**EGM_02133 cysteine desulfurase in Macaca fascicularis**

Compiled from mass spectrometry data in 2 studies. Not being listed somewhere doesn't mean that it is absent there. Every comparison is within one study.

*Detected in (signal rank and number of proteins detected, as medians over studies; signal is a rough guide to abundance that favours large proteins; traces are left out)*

  cerebral cortex — no. 1300 of 5300 (1 study)
  spinal cord — no. 1300 of 5200 (1 study)
  liver — no. 2600 of 4300 (1 study)